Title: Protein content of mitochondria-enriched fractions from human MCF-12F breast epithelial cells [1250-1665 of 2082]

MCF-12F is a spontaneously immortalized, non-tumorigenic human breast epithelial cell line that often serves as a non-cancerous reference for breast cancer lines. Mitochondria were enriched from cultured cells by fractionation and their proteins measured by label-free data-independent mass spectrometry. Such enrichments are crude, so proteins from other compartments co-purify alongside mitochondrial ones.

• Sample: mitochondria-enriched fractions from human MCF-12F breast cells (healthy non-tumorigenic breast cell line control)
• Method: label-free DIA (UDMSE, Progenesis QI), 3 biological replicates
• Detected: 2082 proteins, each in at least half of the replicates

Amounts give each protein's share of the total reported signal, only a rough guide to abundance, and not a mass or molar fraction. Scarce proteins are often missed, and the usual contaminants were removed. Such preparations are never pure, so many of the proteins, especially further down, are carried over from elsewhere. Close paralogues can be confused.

rank	gene	protein id	abundance (ppm)	seen in	known location
1250	AKAP5	P24588	48	3/3	postsynaptic recycling endosome membrane and cell projection
1251	ADNP	Q9H2P0	47	3/3	nucleus and chromosome
1252	SMARCA1	P28370	47	3/3	nucleus and chromosome
1253	GVINP1	Q7Z2Y8	47	3/3	cytoplasm and cytosol
1254	PSMD12	O00232	47	3/3	
1255	DIP2A	Q14689	47	3/3	cell membrane and mitochondrion
1256	VILL	O15195	47	3/3	
1257	PPFIA4	O75335	46	3/3	cytoplasm and cell surface
1258	TPR	P12270	46	3/3	nucleus and nuclear pore complex
1259	FGD5	Q6ZNL6	46	2/3	cytoplasm and cytoskeleton
1260	VCP	P55072	46	3/3	cytoplasm and cytosol
1261	DIDO1	Q9BTC0	46	3/3	cytoplasm and nucleus
1262	SPICE1	Q8N0Z3	46	3/3	cytoplasm and cytoskeleton
1263	CDC42BPG	Q6DT37	46	3/3	cytoplasm
1264	LASP1	Q14847	46	3/3	cytoplasm and cell cortex
1265	DDX6	P26196	46	2/3	cytoplasm and p-body
1266	STK10	O94804	46	3/3	cell membrane
1267	KIAA1671	Q9BY89	46	3/3	
1268	BLTP3B	A0JNW5	46	3/3	cytoplasm and cytosol
1269	DGKH	Q86XP1	45	3/3	cytoplasm and cell membrane
1270	YWHAQ	P27348	45	3/3	cytoplasm
1271	NDST1	P52848	45	3/3	Golgi
1272	SLC25A11	Q02978	45	3/3	mitochondrion
1273	MIA2	Q96PC5	45	3/3	endoplasmic reticulum
1274	NYNRIN	Q9P2P1	45	3/3	membrane
1275	HK2	P52789	45	3/3	mitochondrion and cytoplasm
1276	NAGLU	P54802	45	3/3	lysosome
1277	DYNC1LI2	O43237	45	3/3	cytoplasm and cytoskeleton
1278	ANKRD30B	Q9BXX2	45	3/3	
1279	ANK3	Q12955	45	3/3	cytoplasm and cytoskeleton
1280	RYR2/TPD52	Q92736	45	3/3	sarcoplasmic reticulum membrane
1281	NBAS	A2RRP1	44	3/3	cytoplasm and endoplasmic reticulum
1282	TRRAP	Q9Y4A5	44	3/3	nucleus
1283	GOLGA4	Q13439	44	3/3	cytoplasm and Golgi
1284	ATP5IF1	Q9UII2	44	3/3	mitochondrion
1285	ACAD10	Q6JQN1	44	3/3	
1286	IFT70B	Q8N4P2	44	3/3	cell projection and cilium
1287	WWC3	Q9ULE0	44	3/3	cytoplasm and cytosol
1288	CACNB1	Q02641	44	3/3	cell membrane and sarcolemma
1289	PARP14	Q460N5	44	3/3	nucleus and cytoplasm
1290	MYH7B	A7E2Y1	44	3/3	membrane
1291	MCM3	P25205	43	3/3	nucleus and chromosome
1292	CNN2	Q99439	43	3/3	
1293	RPS25	P62851	43	3/3	cytoplasm
1294	VWA3A	A6NCI4	43	3/3	secreted
1295	MED13	Q9UHV7	43	3/3	nucleus
1296	IQSEC2	Q5JU85	43	3/3	cytoplasm
1297	SMC2	O95347	43	3/3	nucleus and cytoplasm
1298	RNF213/GABRR1	Q63HN8	43	3/3	cytoplasm and cytosol
1299	MYH4/SCARA5	Q9Y623	43	3/3	cytoplasm and myofibril
1300	MAPKBP1	O60336	43	3/3	cytoplasm and nucleus
1301	FAM76A	Q8TAV0	43	3/3	
1302	TMED4	Q7Z7H5	43	3/3	endoplasmic reticulum
1303	RPGRIP1L	Q68CZ1	42	3/3	cytoplasm and cytoskeleton
1304	ARHGAP31	Q2M1Z3	42	3/3	cell projection and lamellipodium
1305	CCDC88C	Q9P219	42	3/3	cytoplasm and cell junction
1306	MASP2	O00187	42	3/3	secreted
1307	CUL7	Q14999	42	3/3	cytoplasm and cytoskeleton
1308	DHX38	Q92620	42	3/3	nucleus
1309	ATP12A	P54707	42	3/3	apical cell membrane
1310	ANKZF1	Q9H8Y5	42	3/3	cytoplasm
1311	PFKFB2/PFKFB1	O60825	42	3/3	
1312	IL16	Q14005	42	3/3	secreted and cytoplasm
1313	RDX	P35241	42	3/3	cell membrane and cytoplasm
1314	MYO1F	O00160	42	3/3	
1315	PLAA	Q9Y263	42	3/3	nucleus and cytoplasm
1316	PARPBP	Q9NWS1	42	3/3	cytoplasm and nucleus
1317	BPTF	Q12830	41	3/3	cytoplasm and nucleus
1318	DHX58	Q96C10	41	3/3	cytoplasm
1319	INPP5E	Q9NRR6	41	3/3	cytoplasm and cytoskeleton
1320	PREX2	Q70Z35	41	3/3	
1321	GRIN2C	Q14957	41	3/3	cell membrane and postsynaptic cell membrane
1322	SUN2	Q9UH99	41	3/3	nucleus and endosome membrane
1323	ZDHHC5	Q9C0B5	41	3/3	cell membrane and synapse
1324	ZNF594	Q96JF6	41	3/3	nucleus
1325	LGALS3	P17931	41	3/3	cytoplasm and nucleus
1326	NDUFB8	O95169	40	3/3	mitochondrion
1327	FER	P16591	40	3/3	cytoplasm and cytoskeleton
1328	CFAP77	Q6ZQR2	40	3/3	cytoplasm and cytoskeleton
1329	NIPBL	Q6KC79	40	3/3	nucleus and chromosome
1330	POM121C/POM121/POM121B/…	A8CG34	40	3/3	nucleus and nuclear pore complex
1331	DOCK8	Q8NF50	40	3/3	cytoplasm and cell membrane
1332	HNRNPDL	O14979	40	3/3	nucleus and cytoplasm
1333	DOCK11	Q5JSL3	39	3/3	
1334	NPIPB3	Q92617	39	3/3	membrane
1335	RAD50	Q92878	39	3/3	nucleus and chromosome
1336	STX4	Q12846	39	3/3	cell membrane and cell projection
1337	GCSH	P23434	39	3/3	mitochondrion
1338	ERCC6L	Q2NKX8	39	3/3	chromosome and centromere
1339	TARS2	Q9BW92	39	3/3	mitochondrion
1340	SIKE1	Q9BRV8	39	3/3	cytoplasm
1341	RPL11	P62913	39	3/3	nucleus and nucleolus
1342	KNL1	Q8NG31	39	3/3	nucleus and chromosome
1343	ZNF783	Q6ZMS7	38	3/3	nucleus
1344	ZNF827	Q17R98	38	3/3	nucleus and chromosome
1345	TOP2A	P11388	38	3/3	cytoplasm and nucleus
1346	PSME4	Q14997	38	3/3	cytoplasm and cytosol
1347	DNAH14	Q0VDD8	38	3/3	cytoplasm and cytoskeleton
1348	FREM2	Q5SZK8	38	3/3	cell membrane
1349	GTF3C5	Q9Y5Q8	38	3/3	nucleus
1350	WDFY4	Q6ZS81	38	3/3	early endosome and endoplasmic reticulum
1351	EEA1	Q15075	38	3/3	cytoplasm and early endosome membrane
1352	IQCH	Q86VS3	38	3/3	
1353	CHD4	Q14839	38	3/3	nucleus and cytoplasm
1354	RPS3	P23396	37	3/3	cytoplasm and nucleus
1355	NUP54	Q7Z3B4	37	3/3	nucleus and nuclear pore complex
1356	KARS1	Q15046	37	2/3	cytoplasm and cytosol
1357	MYO16	Q9Y6X6	37	3/3	cytoplasm
1358	TUBB4A	P04350	37	3/3	cytoplasm and cytoskeleton
1359	BRIP1	Q9BX63	37	3/3	nucleus and cytoplasm
1360	RAB37	Q96AX2	37	2/3	cytoplasmic vesicle and cell projection
1361	MAGI1	Q96QZ7	37	3/3	cell junction and tight junction
1362	UBA1	P22314	37	3/3	cytoplasm and mitochondrion
1363	ODAD4	Q96NG3	37	3/3	cytoplasm and cytoskeleton
1364	AGBL3	Q8NEM8	37	3/3	cytoplasm and cytosol
1365	LRRN2	O75325	37	3/3	membrane
1366	BCOR	Q6W2J9	36	3/3	nucleus
1367	MARK4	Q96L34	36	3/3	cytoplasm and cytoskeleton
1368	PNPT1	Q8TCS8	36	3/3	cytoplasm and mitochondrion
1369	GTPBP6	O43824	36	3/3	
1370	OCIAD2	Q56VL3	36	3/3	endosome and mitochondrion
1371	SPIRE1	Q08AE8	36	3/3	cytoplasm and cytoskeleton
1372	TECPR1	Q7Z6L1	36	3/3	cytoplasmic vesicle and autophagosome membrane
1373	EPS15L1	Q9UBC2	36	3/3	cell membrane and nucleus
1374	CDCA2	Q69YH5	36	2/3	nucleus
1375	PPP1R12B	O60237	36	3/3	cytoplasm and cytoskeleton
1376	ALS2	Q96Q42	36	3/3	
1377	MMP24	Q9Y5R2	36	3/3	cell membrane and Golgi
1378	TNRC6A	Q8NDV7	36	3/3	cytoplasm and p-body
1379	USH2A	O75445	36	3/3	cell projection and stereocilium membrane
1380	DIS3L2	Q8IYB7	36	3/3	cytoplasm and p-body
1381	ADAM9	Q13443	36	3/3	cell membrane and secreted
1382	ABHD16A	O95870	36	3/3	membrane
1383	NCAPD3	P42695	36	3/3	nucleus
1384	AHCTF1	Q8WYP5	35	3/3	cytoplasm and nucleus
1385	ROCK2	O75116	35	3/3	cytoplasm and cell membrane
1386	ZFHX4	Q86UP3	35	3/3	nucleus
1387	DCDC1	M0R2J8	35	2/3	midbody and midbody ring
1388	COPB2	P35606	35	3/3	cytoplasm and cytosol
1389	PPP2R3A	Q06190	35	3/3	
1390	PCDH17	O14917	35	3/3	cell membrane
1391	KIF26B	Q2KJY2	35	3/3	cytoplasm and cytoskeleton
1392	RIF1	Q5UIP0	35	3/3	nucleus and chromosome
1393	ASTN2	O75129	35	3/3	membrane and perikaryon
1394	CIMAP2	Q3ZCV2	35	3/3	
1395	LCN2	P80188	35	3/3	secreted and cytoplasmic granule lumen
1396	EPRS1	P07814	35	3/3	cytoplasm and cytosol
1397	ARPP21	Q9UBL0	35	2/3	cytoplasm
1398	GARS1	P41250	34	3/3	cytoplasm and cell projection
1399	NUP214	P35658	34	3/3	nucleus and nuclear pore complex
1400	RP1	P56715	34	3/3	cytoplasm and cytoskeleton
1401	CACNA1A	O00555	34	3/3	cell membrane
1402	PLD1	Q13393	34	3/3	cytoplasm and perinuclear region
1403	ANKRD16	Q6P6B7	34	3/3	cytoplasm and nucleus
1404	PARG	Q86W56	34	3/3	nucleus and cytoplasm
1405	BBS2	Q9BXC9	34	3/3	cell projection and cilium membrane
1406	STARD9	Q9P2P6	34	3/3	cytoplasm and cytoskeleton
1407	SMC6	Q96SB8	34	3/3	nucleus and chromosome
1408	ATP5PF	P18859	34	3/3	mitochondrion
1409	CTR9	Q6PD62	34	2/3	nucleus
1410	FAU	P62861	34	3/3	cytoplasm and nucleus
1411	RICTOR	Q6R327	34	3/3	cell membrane and endoplasmic reticulum
1412	TP53BP2	Q13625	33	3/3	cytoplasm and perinuclear region
1413	HERC2	O95714	33	3/3	cytoplasm and cytoskeleton
1414	RASGRF2	O14827	33	2/3	cytoplasm and cell membrane
1415	NEFM	P07197	33	3/3	cytoplasm and cytoskeleton
1416	ECI2	O75521	33	3/3	mitochondrion and peroxisome
1417	ZNF700	Q9H0M5	33	3/3	nucleus
1418	RFX4	Q33E94	33	3/3	nucleus
1419	COL27A1	Q8IZC6	33	3/3	secreted and extracellular space
1420	IRS4	O14654	33	3/3	cell membrane
1421	FAM120A	Q9NZB2	33	3/3	cytoplasm and cell membrane
1422	NDUFA10	O95299	33	3/3	mitochondrion
1423	BCKDHA	P12694	33	3/3	mitochondrion
1424	J3KR12	J3KR12	33	3/3	
1425	MYCBP2	O75592	33	3/3	nucleus and cell projection
1426	GRIPAP1	Q4V328	33	3/3	early endosome membrane and recycling endosome membrane
1427	RMDN1	Q96DB5	32	3/3	cytoplasm and cytoskeleton
1428	DOCK5	Q9H7D0	32	3/3	cytoplasm and cell membrane
1429	SF3A1	Q15459	32	3/3	nucleus
1430	NWD1	Q149M9	32	3/3	cytoplasm and cytosol
1431	GBP6	Q6ZN66	32	3/3	cytoplasmic vesicle
1432	DHCR24	Q15392	32	3/3	endoplasmic reticulum and Golgi
1433	NMES1	Q9C002	32	3/3	nucleus
1434	SFPQ	P23246	32	3/3	nucleus and cytoplasm
1435	CMYA5	Q8N3K9	32	3/3	nucleus and sarcoplasmic reticulum
1436	SF3B3	Q15393	31	3/3	nucleus
1437	RLF	Q13129	31	3/3	nucleus
1438	EPS8L2	Q9H6S3	31	3/3	cytoplasm and cell projection
1439	BUB1B	O60566	31	3/3	cytoplasm and nucleus
1440	GTF3C4	Q9UKN8	31	3/3	nucleus
1441	BAZ2B	Q9UIF8	31	3/3	nucleus
1442	RDH13	Q8NBN7	31	3/3	mitochondrion
1443	WDR17	Q8IZU2	31	3/3	
1444	COPA	P53621	30	3/3	cytoplasm and Golgi
1445	ZNF469	Q96JG9	30	3/3	nucleus
1446	MX2	P20592	30	2/3	cytoplasm and nucleus
1447	SHMT1	P34896	30	3/3	cytoplasm
1448	PARP9	Q8IXQ6	30	3/3	cytoplasm and cytosol
1449	MARK2	Q7KZI7	30	3/3	cell membrane and cytoplasm
1450	SLC12A5	Q9H2X9	30	2/3	cell membrane and cell projection
1451	CD2AP	Q9Y5K6	30	3/3	cytoplasm and cytoskeleton
1452	COPB1	P53618	30	3/3	cytoplasm and Golgi
1453	DNAJC9	Q8WXX5	30	3/3	nucleus and cytoplasm
1454	OS9	Q13438	30	3/3	endoplasmic reticulum
1455	ZFP1	Q6P2D0	30	3/3	nucleus
1456	KIAA0586	Q9BVV6	30	2/3	cytoplasm and cytoskeleton
1457	ANKHD1	Q8IWZ3	30	3/3	cytoplasm
1458	MCRS1	Q96EZ8	30	3/3	nucleus and nucleolus
1459	GRK5	P34947	30	2/3	cytoplasm and nucleus
1460	CC2D2A	Q9P2K1	29	3/3	cytoplasm and cytoskeleton
1461	SLC26A8	Q96RN1	29	3/3	membrane
1462	MRPS5	P82675	29	3/3	mitochondrion
1463	HCN1	O60741	29	3/3	cell membrane
1464	H3C1/H3-4/H3C15	P68431	29	3/3	nucleus and chromosome
1465	PCF11	O94913	29	3/3	nucleus
1466	RPS6KA3	P51812	29	3/3	nucleus and cytoplasm
1467	HNRNPL	P14866	29	3/3	nucleus and nucleoplasm
1468	RYR1	P21817	29	3/3	sarcoplasmic reticulum membrane
1469	MAIP1	Q8WWC4	29	2/3	mitochondrion
1470	U2AF2	P26368	29	3/3	nucleus
1471	CCDC51	Q96ER9	29	3/3	mitochondrion
1472	RCN1	Q15293	29	3/3	endoplasmic reticulum
1473	OGDHL	Q9ULD0	29	3/3	mitochondrion
1474	ATP9A	O75110	28	3/3	early endosome membrane and recycling endosome membrane
1475	LARP1	Q6PKG0	28	3/3	cytoplasm and cytoplasmic granule
1476	NEXN	Q0ZGT2	28	3/3	cytoplasm and cytoskeleton
1477	THRAP3	Q9Y2W1	28	3/3	nucleus and nucleoplasm
1478	C11orf16	Q9NQ32	28	3/3	
1479	IGSF9B	Q9UPX0	28	3/3	postsynaptic cell membrane and postsynaptic density
1480	UHRF1BP1	H7C1J4	28	3/3	
1481	EIF4G2	P78344	28	3/3	
1482	ABCC6	O95255	28	3/3	basal cell membrane and basolateral cell membrane
1483	ABHD10	Q9NUJ1	28	3/3	mitochondrion
1484	WDFY3	Q8IZQ1	28	3/3	nucleus and cytoplasm
1485	DLGAP4	Q9Y2H0	28	2/3	membrane
1486	ADGRE5	P48960	27	3/3	cell membrane and secreted
1487	SEPTIN8	Q92599	27	3/3	cytoplasm and cytoskeleton
1488	NPC1L1	Q9UHC9	27	3/3	apical cell membrane and cell membrane
1489	PLOD2	O00469	27	3/3	rough endoplasmic reticulum membrane
1490	KANSL1L	A0AUZ9	27	3/3	
1491	CBX3	Q13185	27	3/3	nucleus
1492	LAMA4	Q16363	27	3/3	secreted and extracellular space
1493	KDM3A	Q9Y4C1	27	3/3	cytoplasm and nucleus
1494	DPP3	Q9NY33	27	3/3	cytoplasm and cytosol
1495	TIAM1	Q13009	27	3/3	cell junction and cell membrane
1496	ASXL2	Q76L83	27	3/3	nucleus
1497	CTSD	P07339	26	3/3	lysosome and melanosome
1498	SEC13	P55735	26	3/3	cytoplasmic vesicle and copii-coated vesicle membrane
1499	SF3B1	O75533	26	3/3	nucleus
1500	DEF6	Q9H4E7	26	3/3	cytoplasm and cell membrane
1501	TRHDE	Q9UKU6	26	3/3	membrane
1502	DNAH11	Q96DT5	26	2/3	cytoplasm and cytoskeleton
1503	SPTBN2	O15020	26	3/3	cytoplasm and cytoskeleton
1504	FLT1	P17948	26	3/3	cell membrane and endosome
1505	DNAH6	Q9C0G6	26	3/3	cytoplasm and cytoskeleton
1506	HSPH1	Q92598	26	3/3	cytoplasm
1507	RNF6	Q9Y252	26	3/3	nucleus and cytoplasm
1508	LIG3	P49916	25	3/3	mitochondrion and nucleus
1509	ADAMTS7	Q9UKP4	25	2/3	secreted and extracellular space
1510	JMJD1C	Q15652	25	3/3	nucleus
1511	PHLDB1	Q86UU1	25	3/3	
1512	EXOC4	Q96A65	25	3/3	midbody and midbody ring
1513	MRPL50	Q8N5N7	25	3/3	mitochondrion
1514	BROX	Q5VW32	25	3/3	nucleus
1515	LRP1	Q07954	25	3/3	cell membrane and membrane
1516	S100A2	P29034	25	3/3	
1517	AHI1	Q8N157	25	3/3	cytoplasm and cytoskeleton
1518	TLR7	Q9NYK1	25	3/3	endoplasmic reticulum and endosome
1519	TCERG1	O14776	25	2/3	nucleus
1520	PLOD1	Q02809	25	2/3	rough endoplasmic reticulum membrane
1521	ICE2	Q659A1	24	3/3	nucleus
1522	NOTCH1	P46531	24	3/3	cell membrane and late endosome membrane
1523	PSMD5	Q16401	24	3/3	
1524	XRCC5	P13010	24	3/3	nucleus and nucleolus
1525	LRRC53	A6NM62	24	3/3	membrane
1526	HRAS/NRAS	P01112	24	3/3	cell membrane and Golgi
1527	RAPGEF2	Q9Y4G8	24	3/3	cytoplasm and perinuclear region
1528	INCENP	Q9NQS7	24	3/3	nucleus and chromosome
1529	EWSR1	Q01844	24	3/3	nucleus and cytoplasm
1530	ZNF101	Q8IZC7	24	3/3	nucleus
1531	CLTCL1	P53675	24	3/3	cytoplasmic vesicle membrane and membrane
1532	BTBD9	Q96Q07	23	3/3	
1533	RC3H1	Q5TC82	23	3/3	cytoplasm and p-body
1534	CRYBG3	Q68DQ2	23	3/3	
1535	FLAD1	Q8NFF5	23	2/3	mitochondrion and cytoplasm
1536	ITGA3	P26006	23	3/3	cell membrane and cell projection
1537	HUWE1	Q7Z6Z7	23	3/3	cytoplasm and nucleus
1538	EFCAB5	A4FU69	23	3/3	
1539	CC2D1A	Q6P1N0	23	3/3	cytoplasm and nucleus
1540	NLRP2	Q9NX02	23	3/3	cytoplasm
1541	KAT8	Q9H7Z6	23	3/3	nucleus and chromosome
1542	LAMA3	Q16787	23	3/3	secreted and extracellular space
1543	ABCF3	Q9NUQ8	23	3/3	
1544	MAP3K15	Q6ZN16	23	3/3	
1545	ARL10	Q8N8L6	23	3/3	
1546	TCHP	Q9BT92	23	3/3	cytoplasm and cytoskeleton
1547	RAB3GAP1	Q15042	23	3/3	cytoplasm and endoplasmic reticulum
1548	KBTBD8	Q8NFY9	23	3/3	cytoplasm and cytoskeleton
1549	CPT2	P23786	23	3/3	mitochondrion
1550	ARAP2	Q8WZ64	23	3/3	cytoplasm
1551	CFAP58	Q5T655	23	3/3	cell projection and cilium
1552	SGO2	Q562F6	23	3/3	nucleus and chromosome
1553	RPL24	P83731	22	3/3	cytoplasm
1554	ABCC1	P33527	22	3/3	cell membrane and basolateral cell membrane
1555	GLDC	P23378	22	3/3	mitochondrion
1556	UGGT2	Q9NYU1	22	3/3	endoplasmic reticulum
1557	ACSL4	O60488	22	2/3	mitochondrion and peroxisome
1558	ZNF541	Q9H0D2	22	3/3	nucleus
1559	MYH7	P12883	22	3/3	cytoplasm and myofibril
1560	HM13	Q8TCT9	22	2/3	endoplasmic reticulum and membrane
1561	SH3BP4	Q9P0V3	22	3/3	membrane and clathrin-coated pit
1562	USP31	Q70CQ4	22	3/3	
1563	KMT2A	Q03164	22	3/3	nucleus
1564	GSE1	Q14687	22	3/3	
1565	EZR	P15311	22	3/3	apical cell membrane and cell projection
1566	COL6A6	A6NMZ7	22	3/3	secreted and extracellular space
1567	GUCY2D	Q02846	22	3/3	photoreceptor outer segment membrane and endoplasmic reticulum
1568	TTC21B	Q7Z4L5	21	2/3	cytoplasm and cytoskeleton
1569	TMX3	Q96JJ7	21	3/3	endoplasmic reticulum
1570	VRK1	Q99986	21	3/3	nucleus and cytoplasm
1571	CABIN1	Q9Y6J0	21	2/3	nucleus
1572	DPM1	O60762	21	3/3	endoplasmic reticulum
1573	ERI2	A8K979	21	3/3	
1574	XPO5	Q9HAV4	21	3/3	nucleus and cytoplasm
1575	IQCG	Q9H095	21	3/3	cytoplasm and cell projection
1576	TARS3	A2RTX5	21	3/3	cytoplasm and nucleus
1577	ASPM	Q8IZT6	20	3/3	cytoplasm and cytoskeleton
1578	FOCAD	Q5VW36	20	2/3	cell junction and focal adhesion
1579	IDH1	O75874	20	3/3	cytoplasm and cytosol
1580	PEX19	P40855	20	2/3	cytoplasm and peroxisome
1581	MYO15B	Q96JP2	20	3/3	cytoplasm
1582	SLC4A2	P04920	20	3/3	apical cell membrane and basolateral cell membrane
1583	ADGRD2	Q7Z7M1	20	3/3	membrane
1584	FARP1	Q9Y4F1	20	3/3	cell membrane and synapse
1585	TNPO1	Q92973	20	2/3	cytoplasm and nucleus
1586	TOP2B	Q02880	20	3/3	nucleus and nucleolus
1587	RESF1	Q9HCM1	20	3/3	nucleus
1588	CDAN1	Q8IWY9	20	3/3	cytoplasm and nucleus
1589	SLC4A4	Q9Y6R1	20	3/3	basolateral cell membrane and cell membrane
1590	TUT7	Q5VYS8	20	3/3	cytoplasm
1591	PHF20	Q9BVI0	20	3/3	nucleus
1592	DDX46	Q7L014	20	3/3	nucleus and cajal body
1593	FBN2	P35556	20	2/3	secreted and extracellular space
1594	APBB1	O00213	20	2/3	cell membrane and cytoplasm
1595	TUBGCP2	Q9BSJ2	20	3/3	cytoplasm and cytoskeleton
1596	STXBP5	Q5T5C0	19	2/3	cytoplasm and cell membrane
1597	NDC1	Q9BTX1	19	3/3	nucleus and nuclear pore complex
1598	TIMM9	Q9Y5J7	19	3/3	mitochondrion
1599	MAP3K7	O43318	19	3/3	cytoplasm and cell membrane
1600	KIF5A	Q12840	19	3/3	cytoplasm and perinuclear region
1601	KSR1	Q8IVT5	19	3/3	cytoplasm and membrane
1602	CHD1L	Q86WJ1	19	2/3	nucleus and chromosome
1603	HSD17B4	P51659	19	3/3	peroxisome
1604	USP32	Q8NFA0	19	3/3	Golgi
1605	GM2A	P17900	19	3/3	lysosome
1606	ATAD2B	Q9ULI0	19	3/3	nucleus
1607	NONO	Q15233	19	3/3	nucleus and nucleolus
1608	AKAP6	Q13023	19	3/3	sarcoplasmic reticulum and nucleus
1609	HECTD4	Q9Y4D8	18	2/3	membrane
1610	SETD2	Q9BYW2	18	3/3	nucleus and chromosome
1611	STUB1	Q9UNE7	18	3/3	cytoplasm and nucleus
1612	ALDH9A1	P49189	18	3/3	cytoplasm and cytosol
1613	MRPL37	Q9BZE1	18	3/3	mitochondrion
1614	SORCS2	Q96PQ0	18	3/3	cell membrane and cell projection
1615	USP43	Q70EL4	18	3/3	
1616	CCDC88B	A6NC98	18	3/3	membrane and cytoplasm
1617	CCDC39	Q9UFE4	18	3/3	cytoplasm and cytoskeleton
1618	PRDX2	P32119	18	3/3	cytoplasm
1619	SFI1	A8K8P3	18	3/3	cytoplasm and cytoskeleton
1620	ERAL1	O75616	18	3/3	mitochondrion
1621	NEB	H0Y786	18	3/3	
1622	PDCD6IP	Q8WUM4	18	3/3	cytoplasm and cytosol
1623	SPG11	Q96JI7	18	3/3	cytoplasm and cytosol
1624	PLCG1	P19174	18	3/3	cell projection and lamellipodium
1625	RAPGEF3	O95398	18	3/3	endomembrane system
1626	NME2/NME2P1	P22392	18	3/3	cytoplasm and cell projection
1627	OXA1L	Q15070	18	2/3	mitochondrion
1628	TMF1	P82094	18	3/3	cytoplasm and nucleus
1629	DDRGK1	Q96HY6	18	3/3	endoplasmic reticulum
1630	OTOF	Q9HC10	18	3/3	cytoplasmic vesicle and secretory vesicle
1631	QARS1	P47897	17	3/3	cytoplasm and cytosol
1632	ITSN2	Q9NZM3	17	3/3	cytoplasm
1633	MRPS6	P82932	17	3/3	mitochondrion
1634	MTCL3	Q5TF21	17	2/3	membrane
1635	DHODH	Q02127	17	3/3	mitochondrion
1636	ATP2C2	O75185	17	3/3	Golgi and cell membrane
1637	MAP6	Q96JE9	17	3/3	cytoplasm and cytoskeleton
1638	SANBR	Q6NSI8	17	2/3	
1639	TTC28	Q96AY4	17	3/3	cytoplasm and cytoskeleton
1640	PML	P29590	17	3/3	nucleus and nucleoplasm
1641	DNAH12	Q6ZR08	17	3/3	cytoplasm and cytoskeleton
1642	PKD1	P98161	17	3/3	cell membrane and cell projection
1643	KDM3B	Q7LBC6	17	3/3	nucleus
1644	DENND2A	Q9ULE3	17	3/3	cytoplasm and cytoskeleton
1645	EHD4	Q9H223	17	3/3	early endosome membrane and recycling endosome membrane
1646	PRPF8	Q6P2Q9	17	3/3	nucleus
1647	POLQ	O75417	17	3/3	nucleus and chromosome
1648	ABHD11	Q8NFV4	17	3/3	mitochondrion
1649	PCBP2	Q15366	17	3/3	nucleus and cytoplasm
1650	APC2	O95996	17	3/3	cytoplasm and cytoskeleton
1651	LAMP1	P11279	17	3/3	lysosome and endosome membrane
1652	TTBK2	Q6IQ55	16	3/3	cell projection and cilium
1653	MYO3B	Q8WXR4	16	3/3	cytoplasm and cytoskeleton
1654	PWWP4	A0A494C071	16	2/3	
1655	PDZRN4	Q6ZMN7	16	3/3	
1656	POTED/POTEC	Q86YR6	16	3/3	cell membrane
1657	CPNE1	Q99829	16	3/3	nucleus and cytoplasm
1658	AFDN	P55196	16	3/3	cell junction and adherens junction
1659	TAB2	Q9NYJ8	16	3/3	membrane and endosome membrane
1660	CHD9	Q3L8U1	16	3/3	cytoplasm and nucleus
1661	KIF24	Q5T7B8	16	2/3	cytoplasm and cytoskeleton
1662	ASCC3	Q8N3C0	16	3/3	nucleus and cytoplasm
1663	PXDNL	A1KZ92	16	3/3	secreted and endoplasmic reticulum
1664	IQGAP3	Q86VI3	16	3/3	
1665	ARMCX4	Q5H9R4	16	3/3	membrane